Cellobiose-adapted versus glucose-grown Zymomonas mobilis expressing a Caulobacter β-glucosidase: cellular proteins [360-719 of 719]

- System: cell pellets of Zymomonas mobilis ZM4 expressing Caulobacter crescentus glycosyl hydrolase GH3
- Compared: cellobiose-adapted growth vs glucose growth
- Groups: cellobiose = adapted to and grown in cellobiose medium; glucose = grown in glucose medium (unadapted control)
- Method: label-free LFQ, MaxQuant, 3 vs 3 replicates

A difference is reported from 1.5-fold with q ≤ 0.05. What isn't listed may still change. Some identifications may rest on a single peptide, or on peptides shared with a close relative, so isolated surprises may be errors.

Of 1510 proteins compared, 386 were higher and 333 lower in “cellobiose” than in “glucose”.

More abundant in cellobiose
- ZMOp36x018 | 2.2-fold, 3/3 agree
- ZMO1485, Deoxyguanosinetriphosphate triphosphohydrolase | 2.2-fold, 3/3 agree
- ZMO0061, Histidine acid phosphatase | 2.2-fold, 3/3 agree
- ZMO0157, D-isomer specific 2-hydroxyacid dehydrogenase NAD-binding protein | 2.1-fold, 3/3 agree
- ZMO1125, histidine kinase | 2.1-fold, 3/3 agree
- ZMO0465 | 2.1-fold, 3/3 agree
- flgH, Flagellar L-ring protein | 2.1-fold, 3/3 agree
- ZMO1352, Inner membrane protein YbhL | 2.1-fold, 3/3 agree
- ZMO1113, FAD-dependent pyridine nucleotide-disulfide oxidoreductase | 2.1-fold, 3/3 agree
- ZMO0666, DUF1318 domain-containing protein | 2.1-fold, 3/3 agree
- ZMO1913 | 2.1-fold, 3/3 agree
- ZMO1711, PurR-regulated permease PerM | 2.1-fold, 3/3 agree
- ZMO0664, Dicarboxylate transport domain-containing protein | 2.1-fold, 3/3 agree
- ZMO0759 | 2.1-fold, 3/3 agree
- ZMO0072, NHL repeat-containing protein | 2-fold, 3/3 agree
- ZMO0597, Uncharacterized protein | 2-fold, 3/3 agree
- ZMO0642, Flagellar protein FliL | 2-fold, 3/3 agree
- ZMO0686, Signal transduction protein | 2-fold, 3/3 agree
- ZMO0257, Two component transcriptional regulator, winged helix family | 2-fold, 3/3 agree
- ZMO1541, Ferrous iron transport protein B | 2-fold, 3/3 agree
- ZMO1527, Acriflavin resistance protein | 2-fold, 3/3 agree
- ZMO0070, Glutaredoxin, GrxB family | 2-fold, 3/3 agree
- ZMO0306, Glycosyl transferase group 1 | 2-fold, 3/3 agree
- ZMO0753, Glutaredoxin | 2-fold, 3/3 agree
- ZMO0840, Sporulation domain protein | 2-fold, 3/3 agree
- cysH, Phosphoadenosine 5'-phosphosulfate reductase | 2-fold, 3/3 agree
- ZMO1495, Corrinoid adenosyltransferase | 2-fold, 3/3 agree
- ZMO1350, Molybdopterin binding domain protein | 2-fold, 3/3 agree
- ZMO1563, Salt-induced outer membrane protein | 2-fold, 3/3 agree
- ZMO0327, Sulfurtransferase | 2-fold, 3/3 agree
- ZMO1960, Uncharacterized protein | 2-fold, 3/3 agree
- ZMO1068, Preprotein translocase subunit SecD | 2-fold, 3/3 agree
- ZMO0354 | 2-fold, 3/3 agree
- ZMO1447, GumN family protein | 2-fold, 3/3 agree
- ZMO0888, Resolvase domain protein | 2-fold, 3/3 agree
- ZMO0571, Binding-protein-dependent transport systems inner membrane component | 2-fold, 3/3 agree
- ZMO0760, Glyoxalase/bleomycin resistance protein/dioxygenase | 1.9-fold, 3/3 agree
- ZMO1415, Scaffold protein Nfu/NifU | 1.9-fold, 3/3 agree
- ZMO1406, Alpha/beta hydrolase fold protein | 1.9-fold, 3/3 agree
- ZMO1870, Probable nicotinate-nucleotide pyrophosphorylase [carboxylating] | 1.9-fold, 3/3 agree
- ZMO1786, Uncharacterized protein | 1.9-fold, 3/3 agree
- ZMO1717, TonB family protein | 1.9-fold, 3/3 agree
- ZMOp36x030 | 1.9-fold, 3/3 agree
- ZMO0705, Regulatory protein RecX | 1.9-fold, 3/3 agree
- ZMO0663, DNA repair protein RadC | 1.9-fold, 3/3 agree
- ZMO0487, HpcH/HpaI aldolase | 1.9-fold, 3/3 agree
- ZMO1721, Glyoxalase/bleomycin resistance protein/dioxygenase | 1.9-fold, 3/3 agree
- ZMO1820, Nitrogen fixation protein FixT | 1.9-fold, 3/3 agree
- ZMO1703, Ubiquinone biosynthesis hydroxylase, UbiH/UbiF/VisC/COQ6 family | 1.9-fold, 3/3 agree
- ZMO1628, PepSY-associated TM helix domain protein | 1.9-fold, 3/3 agree
- ZMO1676, DUF721 domain-containing protein | 1.9-fold, 3/3 agree
- ZMO2005, ATP synthase protein I | 1.9-fold, 3/3 agree
- ZMO1015, ABC-type transport auxiliary lipoprotein component domain-containing protein | 1.9-fold, 3/3 agree
- ZMO0314, Cardiolipin synthase | 1.9-fold, 3/3 agree
- ZMO0169, Short-chain dehydrogenase/reductase SDR | 1.9-fold, 3/3 agree
- ZMO0853, Peptidyl-prolyl cis-trans isomerase | 1.9-fold, 3/3 agree
- ZMO1016, Mammalian cell entry related domain protein | 1.9-fold, 3/3 agree
- mutM, Formamidopyrimidine-DNA glycosylase | 1.9-fold, 3/3 agree
- ZMO0746, SH3-like domain-containing protein | 1.9-fold, 3/3 agree
- ZMO1722, S-(hydroxymethyl)glutathione dehydrogenase | 1.9-fold, 3/3 agree
- ZMO0224, Methionine biosynthesis protein MetW | 1.9-fold, 3/3 agree
- ZMO1528, Acriflavin resistance protein | 1.9-fold, 3/3 agree
- ZMO1488 | 1.9-fold, 3/3 agree
- ZMOp39x007 | 1.8-fold, 3/3 agree
- ZMO1788, Uncharacterized protein | 1.8-fold, 3/3 agree
- ZMO0403, Ppx/GppA phosphatase | 1.8-fold, 3/3 agree
- ZMO1177, Regulatory protein VirG | 1.8-fold, 3/3 agree
- ZMO0090, Short-chain dehydrogenase/reductase SDR | 1.8-fold, 3/3 agree
- ZMO0719, Lytic transglycosylase catalytic | 1.8-fold, 3/3 agree
- ZMO1738, Two component transcriptional regulator, LytTR family | 1.8-fold, 3/3 agree
- ZMO1047, Phosphate-binding protein PstS | 1.8-fold, 3/3 agree
- uvrB, UvrABC system protein B | 1.8-fold, 3/3 agree
- ZMO1715, Biopolymer transport protein ExbD/TolR | 1.8-fold, 3/3 agree
- ZMO0086, GTP pyrophosphokinase rsh | 1.8-fold, 3/3 agree
- ZMO0285, RND efflux system, outer membrane lipoprotein, NodT family | 1.8-fold, 3/3 agree
- ZMO1248, DUF3617 family protein | 1.8-fold, 3/3 agree
- ZMO0482, Fructose-1,6-bisphosphatase | 1.8-fold, 3/3 agree
- ZMO1176, histidine kinase | 1.8-fold, 3/3 agree
- ZMO1438, Transcriptional regulator, AsnC family | 1.8-fold, 3/3 agree
- ZMO0681, CRISPR-associated helicase Cas3 family | 1.8-fold, 3/3 agree
- ZMO0712 | 1.8-fold, 3/3 agree
- ZMO1921 | 1.8-fold, 3/3 agree
- ZMO0345, Endonuclease/exonuclease/phosphatase | 1.8-fold, 3/3 agree
- ZMO1109, Tetratricopeptide repeat protein | 1.8-fold, 3/3 agree
- ZMO0685, CRISPR-associated protein, Csy4 family | 1.8-fold, 3/3 agree
- ZMO1000 | 1.8-fold, 3/3 agree
- ZMO0647 | 1.8-fold, 3/3 agree
- ZMO1757, Gluconokinase | 1.8-fold, 3/3 agree
- ZMO1353, UPF0303 protein ZMO1353 | 1.8-fold, 3/3 agree
- ZMO1684, phosphoserine transaminase | 1.8-fold, 3/3 agree
- ZMO0657, Arginine/ornithine succinyltransferase subunit | 1.8-fold, 3/3 agree
- ZMO1579, Hydrolases of the alpha/beta superfamily K06889 | 1.8-fold, 3/3 agree
- ZMO1461, Aminoglycoside phosphotransferase | 1.8-fold, 3/3 agree
- ZMO0496, Surface antigen (D15) | 1.8-fold, 3/3 agree
- ZMO0926, Mammalian cell entry related domain protein | 1.8-fold, 3/3 agree
- ZMO0959 | 1.8-fold, 3/3 agree
- ZMO1997, Protoporphyrinogen IX oxidase | 1.8-fold, 3/3 agree
- ZMO0880, histidine kinase | 1.8-fold, 3/3 agree
- frk, Fructokinase | 1.8-fold, 3/3 agree
- hslV, ATP-dependent protease subunit HslV | 1.7-fold, 3/3 agree
- ZMO1312, Parvulin-like PPIase | 1.7-fold, 3/3 agree
- ZMO0417, ABC3 transporter permease C-terminal domain-containing protein | 1.7-fold, 3/3 agree
- dgtP, Deoxyguanosinetriphosphate triphosphohydrolase-like protein | 1.7-fold, 3/3 agree
- ZMO0127, S1/P1 nuclease | 1.7-fold, 3/3 agree
- ZMO1102, histidine kinase | 1.7-fold, 3/3 agree
- ZMO1386, 5-bromo-4-chloroindolyl phosphate hydrolysis protein | 1.7-fold, 3/3 agree
- tatB, Sec-independent protein translocase protein TatB | 1.7-fold, 3/3 agree
- ZMO0234, Probable periplasmic serine endoprotease DegP-like | 1.7-fold, 3/3 agree
- ZMO1992, Carboxymethylenebutenolidase | 1.7-fold, 3/3 agree
- pdxA, 4-hydroxythreonine-4-phosphate dehydrogenase | 1.7-fold, 3/3 agree
- pgi, Glucose-6-phosphate isomerase | 1.7-fold, 3/3 agree
- ZMO0400, Uncharacterized protein | 1.7-fold, 3/3 agree
- ZMO1096 | 1.7-fold, 3/3 agree
- ZMO0780, RND efflux system, outer membrane lipoprotein, NodT family | 1.7-fold, 3/3 agree
- ZMO1475, TonB-dependent receptor plug | 1.7-fold, 3/3 agree
- ZMO0274, RNA polymerase sigma-54 factor | 1.7-fold, 3/3 agree
- ZMO0821, Pyridoxal-5'-phosphate-dependent protein beta subunit | 1.7-fold, 3/3 agree
- uvrA, UvrABC system protein A | 1.7-fold, 3/3 agree
- hisI, Phosphoribosyl-AMP cyclohydrolase | 1.7-fold, 3/3 agree
- ZMO1222, 3-oxoacyl-[acyl-carrier-protein] reductase | 1.7-fold, 3/3 agree
- gntP, Gluconate permease | 1.7-fold, 3/3 agree
- ZMO0258, histidine kinase | 1.7-fold, 3/3 agree
- cysJ, Sulfite reductase [NADPH] flavoprotein alpha-component | 1.7-fold, 3/3 agree
- ZMO0668, ATP synthase F(0) sector subunit c | 1.7-fold, 3/3 agree
- ZMO0353, 4-diphosphocytidyl-2C-methyl-D-erythritol synthase | 1.7-fold, 3/3 agree
- ZMO0574, DNA 3'-5' helicase | 1.7-fold, 3/3 agree
- ZMO0075, PhoH-like protein | 1.6-fold, 3/3 agree
- ZMO0937, Aromatic-amino-acid transaminase | 1.6-fold, 3/3 agree
- ZMO0341, Short-chain dehydrogenase/reductase SDR | 1.6-fold, 3/3 agree
- panB2, 3-methyl-2-oxobutanoate hydroxymethyltransferase 2 | 1.6-fold, 3/3 agree
- ZMO1291, Peptidase S10 serine carboxypeptidase | 1.6-fold, 3/3 agree
- ZMO0160, Thioesterase superfamily protein | 1.6-fold, 3/3 agree
- ZMO1189, 2-polyprenylphenol 6-hydroxylase | 1.6-fold, 3/3 agree
- ZMO0777, Beta-lactamase domain protein | 1.6-fold, 3/3 agree
- ZMO0722, Endothelin-converting enzyme 1 | 1.6-fold, 3/3 agree
- ZMO0192, Peptidase M48 Ste24p | 1.6-fold, 3/3 agree
- ZMO0794, Prolyl oligopeptidase | 1.6-fold, 3/3 agree
- ZMO0166 | 1.6-fold, 3/3 agree
- ZMO1264, Mandelate racemase/muconate lactonizing protein | 1.6-fold, 3/3 agree
- ZMO0085, Methyl-accepting chemotaxis sensory transducer | 1.6-fold, 3/3 agree
- ZMO0903 | 1.6-fold, 3/3 agree
- ZMO0296 | 1.6-fold, 3/3 agree
- ZMO1876, DUF2497 domain-containing protein | 1.6-fold, 3/3 agree
- ZMO0131, Metallophosphoesterase | 1.6-fold, 3/3 agree
- ZMO1883, D-isomer specific 2-hydroxyacid dehydrogenase NAD-binding protein | 1.6-fold, 3/3 agree
- ZMO0247, Heat shock protein HslVU, ATPase subunit HslU | 1.6-fold, 3/3 agree
- ZMOp39x031 | 1.6-fold, 3/3 agree
- ZMO0226, Short-chain dehydrogenase/reductase SDR | 1.6-fold, 3/3 agree
- ZMO1114, Type-4 uracil-DNA glycosylase | 1.6-fold, 3/3 agree
- glf, Glucose facilitated diffusion protein | 1.6-fold, 3/3 agree
- ZMO1969, Sel1 domain protein repeat-containing protein | 1.6-fold, 3/3 agree
- ZMO1284, Gluconate 2-dehydrogenase (Acceptor) | 1.6-fold, 3/3 agree
- ZMO0191, DSBA oxidoreductase | 1.6-fold, 3/3 agree
- ZMO1422, Peptidase M16 domain protein | 1.6-fold, 3/3 agree
- ZMO1604, Phosphodiesterase I | 1.6-fold, 3/3 agree
- ZMO0836 | 1.6-fold, 3/3 agree
- ZMOp39x008 | 1.6-fold, 3/3 agree
- ZMO0961, Cytochrome c class I | 1.6-fold, 3/3 agree
- ZMO1232, Glycosyl transferase group 1 | 1.6-fold, 3/3 agree
- queF, NADPH-dependent 7-cyano-7-deazaguanine reductase | 1.6-fold, 3/3 agree
- dnaK, Chaperone protein DnaK | 1.6-fold, 3/3 agree
- ZMO1610, Uncharacterized protein | 1.6-fold, 3/3 agree
- ZMO0917, 2-nitropropane dioxygenase, NPD | 1.6-fold, 3/3 agree
- ZMO0144, L-aspartate oxidase | 1.6-fold, 3/3 agree
- ZMO0935, Glutathione S-transferase domain protein | 1.6-fold, 3/3 agree
- cysI, Sulfite reductase [NADPH] hemoprotein beta-component | 1.6-fold, 3/3 agree
- ZMO0427, Cysteine desulfurase | 1.6-fold, 3/3 agree
- ZMO1018, Phospholipid/cholesterol/gamma-HCH transport system permease protein | 1.6-fold, 3/3 agree
- ZMO0472, RpsU-divergently transcribed protein | 1.5-fold, 3/3 agree
- ZMO0951, coproporphyrinogen oxidase | 1.5-fold, 3/3 agree
- flgI, Flagellar P-ring protein | 1.5-fold, 3/3 agree
- ZMO1137, Phosphoserine phosphatase | 1.5-fold, 3/3 agree
- ZMO1322, Two component transcriptional regulator, winged helix family | 1.5-fold, 3/3 agree
- ZMO1916, Uncharacterized protein | 1.5-fold, 3/3 agree
- ZMO1476, Uncharacterized protein | 1.5-fold, 3/3 agree
- ZMO0188, TonB-dependent siderophore receptor | 1.5-fold, 3/3 agree
- ZMO0200 | 1.5-fold, 3/3 agree
- ZMO1181, N-formylglutamate amidohydrolase | 1.5-fold, 3/3 agree
- ZMO0282, Efflux transporter, RND family, MFP subunit | 1.5-fold, 3/3 agree
- ZMO1677, Adenine DNA glycosylase | 1.5-fold, 3/3 agree
- ZMO0223, Putative auto-transporter adhesin head GIN domain-containing protein | 1.5-fold, 3/3 agree
- ZMO1159, CDP-diacylglycerol--serine O-phosphatidyltransferase | 1.5-fold, 3/3 agree
- ZMO1162, histidine kinase | 1.5-fold, 3/3 agree
- ZMO0572, ABC transporter, conserved site | 1.5-fold, 3/3 agree
- ZMO0490, Oligopeptidase B | 1.5-fold, 3/3 agree
- ZMO0043, Nucleoside triphosphate pyrophosphatase | 1.5-fold, 3/3 agree
- ZMO1512, ABC transporter related protein | 1.5-fold, 3/3 agree
- ZMO1124, Two component, sigma54 specific, transcriptional regulator, Fis family | 1.5-fold, 3/3 agree
- ZMO0469, Uncharacterized protein | 1.5-fold, 3/3 agree
- ZMO1184, Electron transfer flavoprotein-ubiquinone oxidoreductase | 1.5-fold, 3/3 agree
- ZMO1059, dihydroneopterin aldolase | 1.5-fold, 3/3 agree
- ZMO1089, serine-type D-Ala-D-Ala carboxypeptidase | 1.5-fold, 3/3 agree
- rpoH, RNA polymerase sigma factor RpoH | 1.5-fold, 3/3 agree
- ZMO1409, Inositol monophosphatase | 1.5-fold, 3/3 agree
- ZMOp33x015 | 1.5-fold, 3/3 agree
- ZMO0878 | 1.5-fold, 3/3 agree
- ZMO0678, Nitroreductase | 1.5-fold, 3/3 agree
- ZMO1480, Electron transfer flavoprotein subunit beta | 1.5-fold, 3/3 agree
- ZMO1646 | 1.5-fold, 3/3 agree
- ZMO1761 | 1.5-fold, 3/3 agree
- ZMO0037, PTS IIA-like nitrogen-regulatory protein PtsN | 1.5-fold, 3/3 agree

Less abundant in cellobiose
- ZMO0873, Hopanoid-associated phosphorylase | 1.9-fold, 3/3 agree
- ZMO1510 | 1.9-fold, 3/3 agree
- ZMOp33x006 | 1.9-fold, 3/3 agree
- ZMO0278, 3'-5' exonuclease | 1.9-fold, 3/3 agree
- ZMO0908, Lipopolysaccharide biosynthesis protein | 1.8-fold, 3/3 agree
- ZMO0971, Adenine deaminase [Q5NNW5] | 1.8-fold, 3/3 agree
- ZMO1933, Type I restriction modification DNA specificity domain-containing protein | 1.8-fold, 3/3 agree
- tig, Trigger factor [Q5NNZ0] | 1.8-fold, 3/3 agree
- trpC, Indole-3-glycerol phosphate synthase [Q5NQ36] | 1.8-fold, 3/3 agree
- rplW, Large ribosomal subunit protein uL23 [Q5NQ62] | 1.8-fold, 3/3 agree
- ZMO1813 | 1.8-fold, 3/3 agree
- ZMO1441, FAD dependent oxidoreductase | 1.8-fold, 3/3 agree
- ybeY, Endoribonuclease YbeY [Q5NRF6] | 1.8-fold, 3/3 agree
- gfo, Glucose--fructose oxidoreductase [Q07982] | 1.8-fold, 3/3 agree
- ZMO0236, Iron-sulfur cluster carrier protein | 1.8-fold, 3/3 agree
- ZMO0704, AMP-dependent synthetase and ligase | 1.8-fold, 3/3 agree
- rplS, Large ribosomal subunit protein bL19 [Q5NNK7] | 1.8-fold, 3/3 agree
- greA, Transcription elongation factor GreA [O50237] | 1.8-fold, 3/3 agree
- rplQ, Large ribosomal subunit protein bL17 [Q5NQ39] | 1.8-fold, 3/3 agree
- rpmB, Large ribosomal subunit protein bL28 [Q9FDL9] | 1.8-fold, 3/3 agree
- ZMO1979, Chromosome partitioning protein ParA | 1.8-fold, 3/3 agree
- ZMO1794, TIGR02300 family protein | 1.8-fold, 3/3 agree
- ZMO1457, Lysosomal dipeptide transporter MFSD1 | 1.8-fold, 2/2 agree
- ZMO1347, Aromatic amino acid beta-eliminating lyase/threonine aldolase | 1.8-fold, 3/3 agree
- ZMO1504, Stringent starvation protein B | 1.8-fold, 3/3 agree
- truA, tRNA pseudouridine synthase A [Q9REQ0] | 1.8-fold, 3/3 agree
- rlmH, Ribosomal RNA large subunit methyltransferase H [Q5NLX2] | 1.8-fold, 3/3 agree
- ilvC, Ketol-acid reductoisomerase (NADP(+)) [Q9X5F8] | 1.8-fold, 3/3 agree
- fusA, Elongation factor G [Q5NQ66] | 1.8-fold, 3/3 agree
- ZMO1552 | 1.8-fold, 3/3 agree
- rpmC, Large ribosomal subunit protein uL29 [Q5NQ57] | 1.8-fold, 3/3 agree
- atpA, ATP synthase subunit alpha [Q5NQZ1] | 1.8-fold, 3/3 agree
- ZMO0634, Flagellar M-ring protein FliF | 1.8-fold, 3/3 agree
- ZMOp36x009 | 1.8-fold, 3/3 agree
- rplL, Large ribosomal subunit protein bL12 [Q5NPK7] | 1.8-fold, 3/3 agree
- ZMO0883 | 1.8-fold, 3/3 agree
- rplA, Large ribosomal subunit protein uL1 [Q5NPL0] | 1.8-fold, 3/3 agree
- ZMO1477, Uncharacterized protein | 1.8-fold, 3/3 agree
- mnmA, tRNA-specific 2-thiouridylase MnmA [Q5NPG7] | 1.8-fold, 3/3 agree
- ZMO1798, 30S ribosomal protein S1 | 1.8-fold, 3/3 agree
- rpsC, Small ribosomal subunit protein uS3 [Q5NQ59] | 1.8-fold, 3/3 agree
- ZMO0610, Flagellar basal-body rod protein FlgF | 1.8-fold, 3/3 agree
- rplY, Large ribosomal subunit protein bL25 [Q5NL76] | 1.8-fold, 3/3 agree
- rpsR, Small ribosomal subunit protein bS18 [Q5NN60] | 1.8-fold, 3/3 agree
- aspS, Aspartate--tRNA(Asp/Asn) ligase [Q5NPM1] | 1.8-fold, 3/3 agree
- ZMO0863 | 1.8-fold, 3/3 agree
- ZMO0244, Histone family protein DNA-binding protein | 1.8-fold, 3/3 agree
- ZMO1871 | 1.8-fold, 3/3 agree
- ZMO0039 | 1.8-fold, 3/3 agree
- ZMO1300, Uncharacterized protein | 1.8-fold, 3/3 agree
- rpsG, Small ribosomal subunit protein uS7 [Q5NQ67] | 1.8-fold, 3/3 agree
- dapA, 4-hydroxy-tetrahydrodipicolinate synthase [Q5NPL6] | 1.8-fold, 3/3 agree
- ZMO1421 | 1.8-fold, 3/3 agree
- rpoZ, DNA-directed RNA polymerase subunit omega [Q5NLR6] | 1.8-fold, 3/3 agree
- rimO, Ribosomal protein uS12 methylthiotransferase RimO [Q5NPC9] | 1.8-fold, 3/3 agree
- miaB, tRNA-2-methylthio-N(6)-dimethylallyladenosine synthase [Q5NRF3] | 1.7-fold, 3/3 agree
- ZMO0962, N-acetylglucosamine-6-phosphate deacetylase | 1.7-fold, 3/3 agree
- ZMO1327, Phosphocarrier, HPr family | 1.7-fold, 3/3 agree
- ZMO1996 | 1.7-fold, 3/3 agree
- plsX, Phosphate acyltransferase [Q5NL86] | 1.7-fold, 3/3 agree
- pnp, Polyribonucleotide nucleotidyltransferase [Q5NQ32] | 1.7-fold, 3/3 agree
- ZMO1897 | 1.7-fold, 3/3 agree
- ZMO1924 | 1.7-fold, 3/3 agree
- engB, GTP-binding protein EngB [Q9RNL6] | 1.7-fold, 3/3 agree
- aroB, 3-dehydroquinate synthase [Q5NPY8] | 1.7-fold, 3/3 agree
- ZMO1434, LPS-assembly lipoprotein | 1.7-fold, 3/3 agree
- ZMO0113, aminodeoxychorismate synthase | 1.7-fold, 3/3 agree
- rplC, Large ribosomal subunit protein uL3 [Q5NQ64] | 1.7-fold, 3/3 agree
- rpsE, Small ribosomal subunit protein uS5 [Q5NQ48] | 1.7-fold, 3/3 agree
- rimM, Ribosome maturation factor RimM [Q5NNK9] | 1.7-fold, 3/3 agree
- ZMO0444, Lipolytic protein G-D-S-L family | 1.7-fold, 3/3 agree
- rpsM, Small ribosomal subunit protein uS13 [Q5NQ42] | 1.7-fold, 3/3 agree
- rpoC, DNA-directed RNA polymerase subunit beta' [Q5NPK4] | 1.7-fold, 3/3 agree
- argB, Acetylglutamate kinase [Q5NME2] | 1.7-fold, 3/3 agree
- ZMO0220, Ferredoxin | 1.7-fold, 3/3 agree
- ZMO1624, Mg chelatase, subunit ChlI | 1.7-fold, 3/3 agree
- panB1, 3-methyl-2-oxobutanoate hydroxymethyltransferase 1 [Q5NL34] | 1.7-fold, 3/3 agree
- ZMO1899 | 1.7-fold, 3/3 agree
- ZMO0624 | 1.7-fold, 3/3 agree
- ZMO0786, Membrane bound FAD containing D-sorbitol dehydrogenase | 1.7-fold, 3/3 agree
- ZMO0785, Putative pre-16S rRNA nuclease [Q5NPF1] | 1.7-fold, 3/3 agree
- murD, UDP-N-acetylmuramoylalanine--D-glutamate ligase [Q5NPA7] | 1.7-fold, 3/3 agree
- ZMO1200, Sugar-phosphate isomerase, RpiB/LacA/LacB family | 1.7-fold, 3/3 agree
- rluD, Ribosomal large subunit pseudouridine synthase D [P50513] | 1.7-fold, 3/3 agree
- rplP, Large ribosomal subunit protein uL16 [Q5NQ58] | 1.7-fold, 3/3 agree
- ZMO0497 | 1.7-fold, 3/3 agree
- hisA, 1-(5-phosphoribosyl)-5-[(5-phosphoribosylamino)methylideneamino] imidazole-4-carboxamide isomerase [Q5NMD5] | 1.7-fold, 3/3 agree
- ZMO1498, Histidine triad (HIT) protein | 1.6-fold, 3/3 agree
- dxs2, 1-deoxy-D-xylulose-5-phosphate synthase 2 [Q5NM38] | 1.6-fold, 3/3 agree
- ZMO0376 | 1.6-fold, 3/3 agree
- purD, Phosphoribosylamine--glycine ligase [Q9FDL5] | 1.6-fold, 3/3 agree
- ZMO0947, Glycosyl transferase family 2 | 1.6-fold, 3/3 agree
- ZMO1203 | 1.6-fold, 3/3 agree
- rplF, Large ribosomal subunit protein uL6 [Q5NQ50] | 1.6-fold, 3/3 agree
- rplV, Large ribosomal subunit protein uL22 [Q5NQ60] | 1.6-fold, 3/3 agree
- purL, Phosphoribosylformylglycinamidine synthase subunit PurL [Q9REQ6] | 1.6-fold, 3/3 agree
- uppS, Isoprenyl transferase [Q9X5F1] | 1.6-fold, 3/3 agree
- rpsD, Small ribosomal subunit protein uS4 [Q9Z5U7] | 1.6-fold, 3/3 agree
- ZMO0564, Polyprenyl synthetase | 1.6-fold, 3/3 agree
- ZMO1699, Exodeoxyribonuclease III Xth | 1.6-fold, 3/3 agree
- ZMO1733, Transcriptional regulator, LysR family | 1.6-fold, 3/3 agree
- ZMO1294, Sugar isomerase (SIS) | 1.6-fold, 3/3 agree
- ZMO0315, C-type lysozyme inhibitor domain-containing protein | 1.6-fold, 3/3 agree
- rplU, Large ribosomal subunit protein bL21 [Q5NR19] | 1.6-fold, 3/3 agree
- ZMO0439, Pseudouridine synthase | 1.6-fold, 3/3 agree
- ZMO1625 | 1.6-fold, 3/3 agree
- ZMO0695, Uncharacterized protein | 1.6-fold, 3/3 agree
- ZMO1194, DNA protecting protein DprA | 1.6-fold, 3/3 agree
- ZMO0342, Aminotransferase | 1.6-fold, 3/3 agree
- ZMO0635, Flagellar motor switch protein FliG | 1.6-fold, 3/3 agree
- hisG, ATP phosphoribosyltransferase [Q9RH04] | 1.6-fold, 3/3 agree
- ZMO1934, N-6 DNA methylase | 1.6-fold, 3/3 agree
- ZMOp32x029 | 1.6-fold, 3/3 agree
- ZMO1809 | 1.6-fold, 3/3 agree
- ZMO1192, Molybdopterin-synthase adenylyltransferase | 1.6-fold, 3/3 agree
- ZMO1307, Fumarate hydratase class I | 1.6-fold, 3/3 agree
- hpnD, Presqualene diphosphate synthase [H2VFR7] | 1.6-fold, 3/3 agree
- ZMO0987 | 1.6-fold, 3/3 agree
- prfA, Peptide chain release factor 1 [Q5NMC7] | 1.6-fold, 3/3 agree
- ZMO0913, Branched-chain-amino-acid aminotransferase | 1.6-fold, 3/3 agree
- ZMO0329, Inositol-1-monophosphatase | 1.6-fold, 3/3 agree
- ZMO1531 | 1.6-fold, 3/3 agree
- ZMO0735, Biotin carboxylase | 1.6-fold, 3/3 agree
- ZMO1149, Zinc metalloprotease | 1.6-fold, 3/3 agree
- ZMO0279, Cold-shock DNA-binding domain protein | 1.6-fold, 3/3 agree
- ZMO1430, Efflux transporter, RND family, MFP subunit | 1.6-fold, 3/3 agree
- adk, Adenylate kinase [Q5NQ43] | 1.6-fold, 3/3 agree
- purC, Phosphoribosylaminoimidazole-succinocarboxamide synthase [Q5NNN4] | 1.6-fold, 3/3 agree
- ZMO1797 | 1.6-fold, 3/3 agree
- ZMO0754, Sterol-binding domain protein | 1.6-fold, 3/3 agree
- ZMO1229 | 1.6-fold, 3/3 agree
- ZMO0383, Uncharacterized protein | 1.6-fold, 3/3 agree
- ZMO1071, MiaB-like tRNA modifying enzyme | 1.6-fold, 3/3 agree
- ruvA, Holliday junction branch migration complex subunit RuvA [Q5NR75] | 1.6-fold, 3/3 agree
- dnaJ, Chaperone protein DnaJ [Q5NPS5] | 1.6-fold, 3/3 agree
- hisH, Imidazole glycerol phosphate synthase subunit HisH [Q5NMD4] | 1.6-fold, 3/3 agree
- ZMO1405, Response regulator receiver protein | 1.5-fold, 3/3 agree
- ZMO0183 | 1.5-fold, 3/3 agree
- rsmA, Ribosomal RNA small subunit methyltransferase A [Q5NMX2] | 1.5-fold, 3/3 agree
- ZMO0576, Pseudouridine synthase | 1.5-fold, 3/3 agree
- ileS, Isoleucine--tRNA ligase [Q5NQQ7] | 1.5-fold, 3/3 agree
- ZMO0111, ABC transporter related protein | 1.5-fold, 3/3 agree
- ZMO0585 | 1.5-fold, 3/3 agree
- ZMO1020, ornithine decarboxylase | 1.5-fold, 3/3 agree
- ZMO1465, Serine transporter | 1.5-fold, 3/3 agree
- ZMO1890, Mitochondrial processing peptidase-like protein | 1.5-fold, 3/3 agree
- ZMOp32x024 | 1.5-fold, 3/3 agree
- plsY, Glycerol-3-phosphate acyltransferase [Q5NN91] | 1.5-fold, 3/3 agree
- ZMO0150, GCN5-related N-acetyltransferase | 1.5-fold, 3/3 agree
- ZMO1875, Aldolase | 1.5-fold, 3/3 agree
- ZMO0582, tetrahydrofolate synthase | 1.5-fold, 3/3 agree
- dxr, 1-deoxy-D-xylulose 5-phosphate reductoisomerase [Q9X5F2] | 1.5-fold, 3/3 agree
- ZMO0321, dihydrofolate reductase | 1.5-fold, 3/3 agree
- rplT, Large ribosomal subunit protein bL20 [Q5NMC1] | 1.5-fold, 3/3 agree
- fhs, Formate--tetrahydrofolate ligase [Q5NQC7] | 1.5-fold, 3/3 agree
- ZMO0036, DUF1491 family protein | 1.5-fold, 3/3 agree
- ZMO1075 | 1.5-fold, 3/3 agree
- ZMO0410, Hsp33 protein | 1.5-fold, 3/3 agree
- ZMO1444 | 1.5-fold, 3/3 agree